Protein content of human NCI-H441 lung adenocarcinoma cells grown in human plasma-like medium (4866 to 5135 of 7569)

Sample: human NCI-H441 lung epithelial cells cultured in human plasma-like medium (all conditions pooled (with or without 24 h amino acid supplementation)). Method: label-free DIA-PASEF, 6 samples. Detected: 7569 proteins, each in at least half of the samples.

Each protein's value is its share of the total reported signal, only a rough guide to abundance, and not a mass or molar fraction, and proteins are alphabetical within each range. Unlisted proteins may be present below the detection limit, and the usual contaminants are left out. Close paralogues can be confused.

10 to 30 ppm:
ABCB8, Mitochondrial potassium channel ATP-binding subunit [Q9NUT2]
ACTR1B, Beta-centractin [P42025]
ACTR5, Actin-related protein 5 [Q9H9F9]
ACVR1, Activin receptor type-1 [Q04771]
ACYP2, Acylphosphatase-2 [P14621]
ADGB, Androglobin [Q8N7X0]
ADGRG1, Adhesion G-protein coupled receptor G1 [Q9Y653]
AGTPBP1, Cytosolic carboxypeptidase 1 [Q9UPW5]
AKAP17A, A-kinase anchor protein 17A [Q02040]
ALAD, Delta-aminolevulinic acid dehydratase [P13716]
ANKZF1, tRNA endonuclease ANKZF1 [Q9H8Y5]
AP5Z1, AP-5 complex subunit zeta-1 [O43299]
ARG1, Arginase-1 [P05089]
ARL5A, ADP-ribosylation factor-like protein 5A [Q9Y689]
ASDURF, ASNSD1 upstream open reading frame protein [L0R819]
ATF6B, Cyclic AMP-dependent transcription factor ATF-6 beta [Q99941]
ATG13, Autophagy-related protein 13 [O75143]
ATG2A, Autophagy-related protein 2 homolog A [Q2TAZ0]
ATG9A, Autophagy-related protein 9A [Q7Z3C6]
ATN1, Atrophin-1 [P54259]
ATP11B, Phospholipid-transporting ATPase IF [Q9Y2G3]
ATRX, Transcriptional regulator ATRX [P46100]
AVEN, Cell death regulator Aven [Q9NQS1]
BDH1, D-beta-hydroxybutyrate dehydrogenase, mitochondrial [Q02338]
BID, BH3-interacting domain death agonist [P55957]
BIRC2, Baculoviral IAP repeat-containing protein 2 [Q13490]
BLTP2, Bridge-like lipid transfer protein family member 2 [Q14667]
BOD1L1, Biorientation of chromosomes in cell division protein 1-like 1 [Q8NFC6]
BUB1B, Mitotic checkpoint serine/threonine-protein kinase BUB1 beta [O60566]
C1orf198, Uncharacterized protein C1orf198 [Q9H425]
CACTIN, Splicing factor Cactin [Q8WUQ7]
CAMK1D, Calcium/calmodulin-dependent protein kinase type 1D [Q8IU85]
CCNH, Cyclin-H [P51946]
CDIPT, CDP-diacylglycerol--inositol 3-phosphatidyltransferase [O14735]
CENPM, Centromere protein M [Q9NSP4]
CGAS, Cyclic GMP-AMP synthase [Q8N884]
CHD3, Chromodomain-helicase-DNA-binding protein 3 [Q12873]
CLCC1, Chloride channel CLIC-like protein 1 [Q96S66]
CLMN, Calmin [Q96JQ2]
CMTM4, CKLF-like MARVEL transmembrane domain-containing protein 4 [Q8IZR5]
CNOT11, CCR4-NOT transcription complex subunit 11 [Q9UKZ1]
COIL, Coilin [P38432]
COQ3, Ubiquinone biosynthesis O-methyltransferase, mitochondrial [Q9NZJ6]
CTU1, Cytoplasmic tRNA 2-thiolation protein 1 [Q7Z7A3]
CYP20A1, Cytochrome P450 20A1 [Q6UW02]
DAPK3, Death-associated protein kinase 3 [O43293]
DCAF16, DDB1- and CUL4-associated factor 16 [Q9NXF7]
DCTN5, Dynactin subunit 5 [Q9BTE1]
DDB2, DNA damage-binding protein 2 [Q92466]
DEF6, Differentially expressed in FDCP 6 homolog [Q9H4E7]
DENND11, DENN domain-containing protein 11 [A4D1U4]
DENND1B, DENN domain-containing protein 1B [Q6P3S1]
DHX8, ATP-dependent RNA helicase DHX8 [Q14562]
DNAJC16, DnaJ homolog subfamily C member 16 [Q9Y2G8]
DNM1, Dynamin-1 [Q05193]
DOP1B, Protein DOP1B [Q9Y3R5]
DPH2, 2-(3-amino-3-carboxypropyl)histidine synthase subunit 2 [Q9BQC3]
DPH5, Diphthine methyl ester synthase [Q9H2P9]
ECT2, Protein ECT2 [Q9H8V3]
EDEM2, ER degradation-enhancing alpha-mannosidase-like protein 2 [Q9BV94]
EEF1AKMT2, EEF1A lysine methyltransferase 2 [Q5JPI9]
ELOVL5, Very long chain fatty acid elongase 5 [Q9NYP7]
EP400, E1A-binding protein p400 [Q96L91]
ERBB2, Receptor tyrosine-protein kinase erbB-2 [P04626]
ERCC4, DNA repair endonuclease XPF [Q92889]
ERI1, 3'-5' exoribonuclease 1 [Q8IV48]
EXPH5, Exophilin-5 [Q8NEV8]
EZH2, Histone-lysine N-methyltransferase EZH2 [Q15910]
FANCG, Fanconi anemia group G protein [O15287]
FBXO4, F-box only protein 4 [Q9UKT5]
FHIP1A, FHF complex subunit HOOK-interacting protein 1A [Q05DH4]
FKBP14, Peptidyl-prolyl cis-trans isomerase FKBP14 [Q9NWM8]
FOXA1, Hepatocyte nuclear factor 3-alpha [P55317]
FTSJ1, tRNA (cytidine(32)/guanosine(34)-2'-O)-methyltransferase [Q9UET6]
GAB2, GRB2-associated-binding protein 2 [Q9UQC2]
GALNT8, Probable polypeptide N-acetylgalactosaminyltransferase 8 [Q9NY28]
GBA2, Non-lysosomal glucosylceramidase [Q9HCG7]
GOLGA1, Golgin subfamily A member 1 [Q92805]
GPATCH8, G patch domain-containing protein 8 [Q9UKJ3]
GSKIP, GSK3B-interacting protein [Q9P0R6]
GTF2A2, Transcription initiation factor IIA subunit 2 [P52657]
GTF2E2, Transcription initiation factor IIE subunit beta [P29084]
GTPBP3, 5-taurinomethyluridine-[tRNA] synthase subunit GTPB3, mitochondrial [Q969Y2]
GTPBP8, GTP-binding protein 8 [Q8N3Z3]
HACL1, 2-hydroxyacyl-CoA lyase 1 [Q9UJ83]
HAUS5, HAUS augmin-like complex subunit 5 [O94927]
HEMK2, Methyltransferase HEMK2 [Q9Y5N5]
HERC2, E3 ubiquitin-protein ligase HERC2 [O95714]
HINT3, Adenosine 5'-monophosphoramidase HINT3 [Q9NQE9]
HIRA, Protein HIRA [P54198]
HSCB, Iron-sulfur cluster co-chaperone protein HscB [Q8IWL3]
HSD17B2, 17-beta-hydroxysteroid dehydrogenase type 2 [P37059]
INTS4, Integrator complex subunit 4 [Q96HW7]
IRF6, Interferon regulatory factor 6 [O14896]
ISCA1, Iron-sulfur cluster assembly 1 homolog, mitochondrial [Q9BUE6]
ITPKC, Inositol-trisphosphate 3-kinase C [Q96DU7]
ITPR2, Inositol 1,4,5-trisphosphate-gated calcium channel ITPR2 [Q14571]
KCTD1, BTB/POZ domain-containing protein KCTD1 [Q719H9]
KCTD5, BTB/POZ domain-containing protein KCTD5 [Q9NXV2]
KDM5C, Lysine-specific demethylase 5C [P41229]
KEAP1, Kelch-like ECH-associated protein 1 [Q14145]
KHK, Ketohexokinase [P50053]
KIF15, Kinesin-like protein KIF15 [Q9NS87]
KLHL11, Kelch-like protein 11 [Q9NVR0]
LENG8, Leukocyte receptor cluster member 8 [Q96PV6]
LMBRD1, Lysosomal cobalamin transport escort protein LMBD1 [Q9NUN5]
LRCH1, Leucine-rich repeat and calponin homology domain-containing protein 1 [Q9Y2L9]
LRG1, Leucine-rich alpha-2-glycoprotein [P02750]
LRRC8E, Volume-regulated anion channel subunit LRRC8E [Q6NSJ5]
MAB21L4, Protein mab-21-like 4 [Q08AI8]
MAP3K20, Mitogen-activated protein kinase kinase kinase 20 [Q9NYL2]
MAP3K7, Mitogen-activated protein kinase kinase kinase 7 [O43318]
MAU2, MAU2 chromatid cohesion factor homolog [Q9Y6X3]
MBP, Myelin basic protein [P02686]
MCTP2, Multiple C2 and transmembrane domain-containing protein 2 [Q6DN12]
MED12, Mediator of RNA polymerase II transcription subunit 12 [Q93074]
MED25, Mediator of RNA polymerase II transcription subunit 25 [Q71SY5]
MED27, Mediator of RNA polymerase II transcription subunit 27 [Q6P2C8]
MED30, Mediator of RNA polymerase II transcription subunit 30 [Q96HR3]
MEF2D, Myocyte-specific enhancer factor 2D [Q14814]
MGMT, Methylated-DNA--protein-cysteine methyltransferase [P16455]
MICOS13, MICOS complex subunit MIC13 [Q5XKP0]
MKNK1, MAP kinase-interacting serine/threonine-protein kinase 1 [Q9BUB5]
MMAA, Methylmalonic aciduria type A protein, mitochondrial [Q8IVH4]
MOSPD2, Motile sperm domain-containing protein 2 [Q8NHP6]
MRPL32, Large ribosomal subunit protein bL32m [Q9BYC8]
MRPS14, Small ribosomal subunit protein uS14m [O60783]
NAAA, N-acylethanolamine-hydrolyzing acid amidase [Q02083]
NAF1, H/ACA ribonucleoprotein complex non-core subunit NAF1 [Q96HR8]
NBR1, Next to BRCA1 gene 1 protein [Q14596]
NCAPH2, Condensin-2 complex subunit H2 [Q6IBW4]
NDUFB11, NADH dehydrogenase [ubiquinone] 1 beta subcomplex subunit 11, mitochondrial [Q9NX14]
NEK6, Serine/threonine-protein kinase Nek6 [Q9HC98]
NEXN, Nexilin [Q0ZGT2]
NFIB, Nuclear factor 1 B-type [O00712]
NFKBIE, NF-kappa-B inhibitor epsilon [O00221]
NFX1, Transcriptional repressor NF-X1 [Q12986]
NIPA1, Magnesium transporter NIPA1 [Q7RTP0]
NISCH, Nischarin [Q9Y2I1]
NMT2, Glycylpeptide N-tetradecanoyltransferase 2 [O60551]
NOPCHAP1, NOP protein chaperone 1 [Q8N5I9]
NOS3, Nitric oxide synthase 3 [P29474]
NPHP4, Nephrocystin-4 [O75161]
NSD2, Histone-lysine N-methyltransferase NSD2 [O96028]
NTAN1, Protein N-terminal asparagine amidohydrolase [Q96AB6]
NTAQ1, Protein N-terminal glutamine amidohydrolase [Q96HA8]
OIP5, Protein Mis18-beta [O43482]
OXNAD1, Oxidoreductase NAD-binding domain-containing protein 1 [Q96HP4]
OXR1, Oxidation resistance protein 1 [Q8N573]
PARG, Poly(ADP-ribose) glycohydrolase [Q86W56]
PARP9, Protein mono-ADP-ribosyltransferase PARP9 [Q8IXQ6]
PCF11, Pre-mRNA cleavage complex 2 protein Pcf11 [O94913]
PDE6D, Retinal rod rhodopsin-sensitive cGMP 3',5'-cyclic phosphodiesterase subunit delta [O43924]
PI4K2B, Phosphatidylinositol 4-kinase type 2-beta [Q8TCG2]
PI4KB, Phosphatidylinositol 4-kinase beta [Q9UBF8]
PIGM, GPI alpha-1,4-mannosyltransferase I, catalytic subunit [Q9H3S5]
PIP4K2B, Phosphatidylinositol 5-phosphate 4-kinase type-2 beta [P78356]
PIP4P1, Type 1 phosphatidylinositol 4,5-bisphosphate 4-phosphatase [Q86T03]
PITPNC1, Cytoplasmic phosphatidylinositol transfer protein 1 [Q9UKF7]
PLCG1, 1-phosphatidylinositol 4,5-bisphosphate phosphodiesterase gamma-1 [P19174]
PLEKHA7, Pleckstrin homology domain-containing family A member 7 [Q6IQ23]
PLK1, Serine/threonine-protein kinase PLK1 [P53350]
PNKD, Probable thioesterase PNKD [Q8N490]
POF1B, Protein POF1B [Q8WVV4]
POLA1, DNA polymerase alpha catalytic subunit [P09884]
POLE, DNA polymerase epsilon catalytic subunit A [Q07864]
POLR2I, DNA-directed RNA polymerase II subunit RPB9 [P36954]
POLR2M, DNA-directed RNA polymerase II subunit GRINL1A [P0CAP2]
POM121C, Nuclear envelope pore membrane protein POM 121C [A8CG34]
POMGNT2, Protein O-linked-mannose beta-1,4-N-acetylglucosaminyltransferase 2 [Q8NAT1]
POMK, Protein O-mannose kinase [Q9H5K3]
PPM1F, Protein phosphatase 1F [P49593]
PPP1R14B, Protein phosphatase 1 regulatory subunit 14B [Q96C90]
PRKD2, Serine/threonine-protein kinase D2 [Q9BZL6]
PSME3IP1, PSME3-interacting protein [Q9GZU8]
PTGFRN, Prostaglandin F2 receptor negative regulator [Q9P2B2]
PTPMT1, Phosphatidylglycerophosphatase and protein-tyrosine phosphatase 1 [Q8WUK0]
PTRH1, Peptidyl-tRNA hydrolase [Q86Y79]
PUSL1, tRNA pseudouridine synthase-like 1 [Q8N0Z8]
R3HDM1, R3H domain-containing protein 1 [Q15032]
RAB19, Ras-related protein Rab-19 [A4D1S5]
RAB2B, Ras-related protein Rab-2B [Q8WUD1]
RAI1, Retinoic acid-induced protein 1 [Q7Z5J4]
REL, Proto-oncogene c-Rel [Q04864]
RFFL, E3 ubiquitin-protein ligase rififylin [Q8WZ73]
RNF114, E3 ubiquitin-protein ligase RNF114 [Q9Y508]
RNF121, E3 ubiquitin ligase RNF121 [Q9H920]
RNF139, E3 ubiquitin-protein ligase RNF139 [Q8WU17]
RNF14, E3 ubiquitin-protein ligase RNF14 [Q9UBS8]
RNGTT, mRNA-capping enzyme [O60942]
RTL8C, Retrotransposon Gag-like protein 8C [A6ZKI3]
RUSC1, AP-4 complex accessory subunit RUSC1 [Q9BVN2]
SCAI, Protein SCAI [Q8N9R8]
SCLY, Selenocysteine lyase [Q96I15]
SEC14L2, SEC14-like protein 2 [O76054]
SELENOO, Protein adenylyltransferase SelO, mitochondrial [Q9BVL4]
SERINC3, Serine incorporator 3 [Q13530]
SEZ6L2, Seizure 6-like protein 2 [Q6UXD5]
SIAE, Sialate O-acetylesterase [Q9HAT2]
SLC12A6, Solute carrier family 12 member 6 [Q9UHW9]
SLC16A1, Monocarboxylate transporter 1 [P53985]
SLC20A2, Sodium-dependent phosphate transporter 2 [Q08357]
SLC44A4, Choline transporter-like protein 4 [Q53GD3]
SLC4A7, Sodium bicarbonate cotransporter 3 [Q9Y6M7]
SMARCD1, SWI/SNF-related matrix-associated actin-dependent regulator of chromatin subfamily D member 1 [Q96GM5]
SPC25, Kinetochore protein Spc25 [Q9HBM1]
SPINK1, Serine protease inhibitor Kazal-type 1 [P00995]
SPPL2A, Signal peptide peptidase-like 2A [Q8TCT8]
SRPX2, Sushi repeat-containing protein SRPX2 [O60687]
SSBP3, Single-stranded DNA-binding protein 3 [Q9BWW4]
STK25, Serine/threonine-protein kinase 25 [O00506]
STX10, Syntaxin-10 [O60499]
SUGP2, SURP and G-patch domain-containing protein 2 [Q8IX01]
SYK, Tyrosine-protein kinase SYK [P43405]
TADA1, Transcriptional adapter 1 [Q96BN2]
TAF2, Transcription initiation factor TFIID subunit 2 [Q6P1X5]
TAMM41, Phosphatidate cytidylyltransferase, mitochondrial [Q96BW9]
TAOK1, Serine/threonine-protein kinase TAO1 [Q7L7X3]
TASOR, Protein TASOR [Q9UK61]
TAX1BP1, Tax1-binding protein 1 [Q86VP1]
TBP, TATA-box-binding protein [P20226]
TEFM, Transcription elongation factor, mitochondrial [Q96QE5]
TMC5, Transmembrane channel-like protein 5 [Q6UXY8]
TMEM104, Transmembrane protein 104 [Q8NE00]
TMEM14C, Transmembrane protein 14C [Q9P0S9]
TMEM156, Transmembrane protein 156 [Q8N614]
TMEM177, Transmembrane protein 177 [Q53S58]
TMEM223, Transmembrane protein 223 [A0PJW6]
TMEM63B, Mechanosensitive cation channel TMEM63B [Q5T3F8]
TMEM87B, Transmembrane protein 87B [Q96K49]
TMPRSS2, Transmembrane protease serine 2 [O15393]
TOR2A, Torsin-2A [Q5JU69]
TRAPPC10, Trafficking protein particle complex subunit 10 [P48553]
TRAPPC11, Trafficking protein particle complex subunit 11 [Q7Z392]
TRAPPC9, Trafficking protein particle complex subunit 9 [Q96Q05]
TRIM24, Transcription intermediary factor 1-alpha [O15164]
TRIP4, Activating signal cointegrator 1 [Q15650]
TRMT11, tRNA (guanine(10)-N(2))-methyltransferase TRMT11 [Q7Z4G4]
TRUB2, Pseudouridylate synthase TRUB2, mitochondrial [O95900]
TSEN54, tRNA-splicing endonuclease subunit Sen54 [Q7Z6J9]
TUT7, Terminal uridylyltransferase 7 [Q5VYS8]
TVP23C/TVP23B, Golgi apparatus membrane protein TVP23 homolog C [Q96ET8]
UBAC2, Ubiquitin-associated domain-containing protein 2 [Q8NBM4]
UNC93B1, Protein unc-93 homolog B1 [Q9H1C4]
USP22, Ubiquitin carboxyl-terminal hydrolase 22 [Q9UPT9]
USP28, Ubiquitin carboxyl-terminal hydrolase 28 [Q96RU2]
USP40, Ubiquitin carboxyl-terminal hydrolase 40 [Q9NVE5]
UVRAG, UV radiation resistance-associated gene protein [Q9P2Y5]
VIL1, Villin-1 [P09327]
VMA22, Vacuolar ATPase assembly protein VMA22 [Q96NT0]
VTI1B, Vesicle transport through interaction with t-SNAREs homolog 1B [Q9UEU0]
WBP4, WW domain-binding protein 4 [O75554]
WDFY2, WD repeat and FYVE domain-containing protein 2 [Q96P53]
WDR73, Integrator complex assembly factor WDR73 [Q6P4I2]
XPC, DNA repair protein complementing XP-C cells [Q01831]
XYLT2, Xylosyltransferase 2 [Q9H1B5]
YBEY, Endoribonuclease YbeY [P58557]
YPEL5, Protein yippee-like 5 [P62699]
YTHDF1, YTH domain-containing family protein 1 [Q9BYJ9]
ZDHHC17, Palmitoyltransferase ZDHHC17 [Q8IUH5]
ZDHHC5, Palmitoyltransferase ZDHHC5 [Q9C0B5]
ZFTRAF1, Zinc finger TRAF-type-containing protein 1 [P0DTL6]
ZMAT2, Zinc finger matrin-type protein 2 [Q96NC0]
ZNF195, Zinc finger protein 195 [O14628]
ZNF346, Zinc finger protein 346 [Q9UL40]
ZNF451, E3 SUMO-protein ligase ZNF451 [Q9Y4E5]
ZNF512B, Zinc finger protein 512B [Q96KM6]
ZNF592, Zinc finger protein 592 [Q92610]
ZNFX1, NFX1-type zinc finger-containing protein 1 [Q9P2E3]
ZNG1B, Zinc-regulated GTPase metalloprotein activator 1B [Q8IUF1]